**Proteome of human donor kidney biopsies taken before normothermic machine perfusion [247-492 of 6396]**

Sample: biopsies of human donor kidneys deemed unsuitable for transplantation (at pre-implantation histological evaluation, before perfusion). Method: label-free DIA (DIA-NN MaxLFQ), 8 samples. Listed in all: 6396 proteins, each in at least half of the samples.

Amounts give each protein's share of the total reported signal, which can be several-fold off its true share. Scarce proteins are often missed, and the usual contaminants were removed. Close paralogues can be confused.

| Rank | Gene name | Amount (%) |
| --- | --- | --- |
| 247 | ACTBL2 | 0.089 |
| 248 | PSMA1 | 0.088 |
| 249 | HNRNPA1 | 0.087 |
| 250 | ATP6V1E1 | 0.087 |
| 251 | MUC16 | 0.087 |
| 252 | ST13 | 0.087 |
| 253 | ATP5MK | 0.087 |
| 254 | CTSB | 0.086 |
| 255 | AKR1A1 | 0.086 |
| 256 | ATP5MF | 0.086 |
| 257 | NDUFS3 | 0.086 |
| 258 | RACK1 | 0.086 |
| 259 | MYH10 | 0.086 |
| 260 | CUBN | 0.086 |
| 261 | COL14A1 | 0.086 |
| 262 | CLU | 0.085 |
| 263 | PCK1 | 0.085 |
| 264 | ANXA6 | 0.085 |
| 265 | PRDX5 | 0.085 |
| 266 | DYNC1H1 | 0.084 |
| 267 | HBB | 0.084 |
| 268 | LAMB2 | 0.084 |
| 269 | CAVIN1 | 0.083 |
| 270 | ATP6V0D1 | 0.083 |
| 271 | HADHB | 0.083 |
| 272 | RPN2 | 0.082 |
| 273 | ARHGDIA | 0.082 |
| 274 | SFPQ | 0.082 |
| 275 | PPA2 | 0.082 |
| 276 | PGD | 0.081 |
| 277 | SLC25A13 | 0.081 |
| 278 | GSTA1 | 0.081 |
| 279 | PDHA1 | 0.081 |
| 280 | FGA | 0.08 |
| 281 | YWHAZ | 0.08 |
| 282 | GSTK1 | 0.08 |
| 283 | RPN1 | 0.08 |
| 284 | DMGDH | 0.08 |
| 285 | SLC27A2 | 0.079 |
| 286 | UBA1 | 0.079 |
| 287 | TAGLN2 | 0.078 |
| 288 | EEF1G | 0.078 |
| 289 | ARF4 | 0.078 |
| 290 | HNRNPU | 0.078 |
| 291 | PGAM1 | 0.078 |
| 292 | VDAC2 | 0.077 |
| 293 | CYB5R3 | 0.077 |
| 294 | SLC5A12 | 0.077 |
| 295 | FKBP2 | 0.077 |
| 296 | UGT2B7 | 0.077 |
| 297 | AK2 | 0.077 |
| 298 | RPL12 | 0.076 |
| 299 | GSTA2 | 0.076 |
| 300 | NDUFS1 | 0.075 |
| 301 | RPS6 | 0.075 |
| 302 | BPHL | 0.074 |
| 303 | SLC25A11 | 0.074 |
| 304 | CNP | 0.074 |
| 305 | HAGH | 0.074 |
| 306 | CPT1A | 0.074 |
| 307 | GATD3B | 0.074 |
| 308 | BCAP31 | 0.073 |
| 309 | NDUFA4 | 0.073 |
| 310 | ATP6V1G1 | 0.073 |
| 311 | RAB7A | 0.073 |
| 312 | C3 | 0.073 |
| 313 | RPL5 | 0.073 |
| 314 | NDUFA9 | 0.073 |
| 315 | CALB1 | 0.072 |
| 316 | F13A1 | 0.072 |
| 317 | AGRN | 0.072 |
| 318 | TPM3 | 0.072 |
| 319 | ARPC4 | 0.072 |
| 320 | ATP5ME | 0.072 |
| 321 | ACSL1 | 0.071 |
| 322 | EPHX2 | 0.071 |
| 323 | AOC3 | 0.071 |
| 324 | CALD1 | 0.071 |
| 325 | GGT1 | 0.071 |
| 326 | NDUFS8 | 0.071 |
| 327 | PIGR | 0.07 |
| 328 | NME2 | 0.07 |
| 329 | PLEC | 0.07 |
| 330 | SORD | 0.07 |
| 331 | PRELP | 0.07 |
| 332 | H1-5 | 0.069 |
| 333 | MGST2 | 0.069 |
| 334 | SLC5A2 | 0.068 |
| 335 | FMO1 | 0.068 |
| 336 | AGMAT | 0.067 |
| 337 | VIL1 | 0.067 |
| 338 | FN1 | 0.067 |
| 339 | CYB5A | 0.066 |
| 340 | SCARB2 | 0.066 |
| 341 | QPRT | 0.066 |
| 342 | LRPPRC | 0.066 |
| 343 | MAT2A | 0.066 |
| 344 | ATP6V0A1 | 0.066 |
| 345 | UGDH | 0.066 |
| 346 | CRYL1 | 0.066 |
| 347 | PABPC1 | 0.066 |
| 348 | NDUFV2 | 0.066 |
| 349 | CAT | 0.065 |
| 350 | ACADS | 0.065 |
| 351 | GDI2 | 0.065 |
| 352 | PPP2R1A | 0.065 |
| 353 | ACADVL | 0.065 |
| 354 | CLIC1 | 0.065 |
| 355 | APOA4 | 0.065 |
| 356 | CAPN1 | 0.064 |
| 357 | APOE | 0.064 |
| 358 | SLC25A24 | 0.064 |
| 359 | GGH | 0.064 |
| 360 | CAPZB | 0.064 |
| 361 | TLN1 | 0.064 |
| 362 | LGALS3BP | 0.064 |
| 363 | RPL6 | 0.063 |
| 364 | RNH1 | 0.063 |
| 365 | GBE1 | 0.063 |
| 366 | RPL14 | 0.063 |
| 367 | ACTR3 | 0.063 |
| 368 | APRT | 0.062 |
| 369 | TXNDC5 | 0.062 |
| 370 | RPL9 | 0.062 |
| 371 | NID2 | 0.062 |
| 372 | SLC25A3 | 0.062 |
| 373 | SLC36A2 | 0.062 |
| 374 | KRT7 | 0.062 |
| 375 | PPIB | 0.062 |
| 376 | PSME1 | 0.061 |
| 377 | LMNB2 | 0.061 |
| 378 | ASPN | 0.061 |
| 379 | CCT2 | 0.061 |
| 380 | RPS11 | 0.061 |
| 381 | CCT3 | 0.06 |
| 382 | MT-ATP6 | 0.06 |
| 383 | BCAM | 0.06 |
| 384 | IVD | 0.06 |
| 385 | AGXT2 | 0.06 |
| 386 | RPL10 | 0.059 |
| 387 | RPS15 | 0.059 |
| 388 | NDUFB10 | 0.059 |
| 389 | FAH | 0.059 |
| 390 | OCIAD2 | 0.059 |
| 391 | UGT1A6 | 0.058 |
| 392 | DBT | 0.058 |
| 393 | SQOR | 0.058 |
| 394 | ADH5 | 0.058 |
| 395 | AP2S1 | 0.058 |
| 396 | APOD | 0.058 |
| 397 | ADD1 | 0.057 |
| 398 | LONP1 | 0.057 |
| 399 | RPS3 | 0.057 |
| 400 | JCHAIN | 0.057 |
| 401 | IMMT | 0.057 |
| 402 | GALK1 | 0.057 |
| 403 | MYH11 | 0.057 |
| 404 | FAHD1 | 0.057 |
| 405 | ANXA7 | 0.057 |
| 406 | HADH | 0.057 |
| 407 | CSTB | 0.057 |
| 408 | TUBB2A | 0.056 |
| 409 | TKFC | 0.056 |
| 410 | YWHAQ | 0.056 |
| 411 | MYL9 | 0.056 |
| 412 | ACOT7 | 0.056 |
| 413 | RPS14 | 0.056 |
| 414 | APOO | 0.056 |
| 415 | ACSF2 | 0.056 |
| 416 | TKT | 0.056 |
| 417 | MYO6 | 0.055 |
| 418 | PSMB6 | 0.055 |
| 419 | TGFBI | 0.055 |
| 420 | TMED10 | 0.055 |
| 421 | DIABLO | 0.055 |
| 422 | RPS15A | 0.055 |
| 423 | UQCRB | 0.054 |
| 424 | CHDH | 0.054 |
| 425 | SYPL1 | 0.054 |
| 426 | FAM151A | 0.054 |
| 427 | TXN | 0.054 |
| 428 | LAMB1 | 0.053 |
| 429 | ACOT1 | 0.053 |
| 430 | HNRNPK | 0.053 |
| 431 | UGP2 | 0.053 |
| 432 | PCYOX1 | 0.053 |
| 433 | MT-CO2 | 0.053 |
| 434 | HYOU1 | 0.053 |
| 435 | LAMC1 | 0.053 |
| 436 | ERP29 | 0.053 |
| 437 | CTSZ | 0.052 |
| 438 | RPL7 | 0.052 |
| 439 | PTGR1 | 0.052 |
| 440 | NDUFS5 | 0.052 |
| 441 | ASAH1 | 0.052 |
| 442 | CCT7 | 0.052 |
| 443 | RNPEP | 0.052 |
| 444 | NNMT | 0.052 |
| 445 | SNX2 | 0.052 |
| 446 | ACSS3 | 0.052 |
| 447 | HSD17B4 | 0.051 |
| 448 | DDC | 0.051 |
| 449 | GSTP1 | 0.051 |
| 450 | GGT5 | 0.051 |
| 451 | NARS1 | 0.051 |
| 452 | CYC1 | 0.051 |
| 453 | RPLP0 | 0.051 |
| 454 | SCCPDH | 0.051 |
| 455 | APEX1 | 0.051 |
| 456 | NES | 0.051 |
| 457 | GDI1 | 0.05 |
| 458 | STT3A | 0.05 |
| 459 | ALDH3A2 | 0.05 |
| 460 | TMSB4X | 0.05 |
| 461 | SAR1B | 0.05 |
| 462 | C1QBP | 0.049 |
| 463 | APEH | 0.049 |
| 464 | PROZ | 0.049 |
| 465 | SEC61B | 0.049 |
| 466 | LAP3 | 0.049 |
| 467 | NDUFA10 | 0.049 |
| 468 | EIF4A2 | 0.049 |
| 469 | ADH1B | 0.049 |
| 470 | HAO2 | 0.049 |
| 471 | SAMM50 | 0.049 |
| 472 | FUS | 0.049 |
| 473 | FLNB | 0.048 |
| 474 | FBN1 | 0.048 |
| 475 | ITGB1 | 0.048 |
| 476 | DAB2 | 0.048 |
| 477 | SLC22A11 | 0.048 |
| 478 | ECHDC2 | 0.048 |
| 479 | VPS35 | 0.048 |
| 480 | NIT2 | 0.048 |
| 481 | ENPEP | 0.048 |
| 482 | APMAP | 0.048 |
| 483 | CLYBL | 0.048 |
| 484 | SHMT2 | 0.048 |
| 485 | ACTN1 | 0.048 |
| 486 | MACROH2A2 | 0.047 |
| 487 | POSTN | 0.047 |
| 488 | SUOX | 0.047 |
| 489 | CMBL | 0.047 |
| 490 | IQGAP1 | 0.047 |
| 491 | DDX17 | 0.047 |
| 492 | GLOD4 | 0.047 |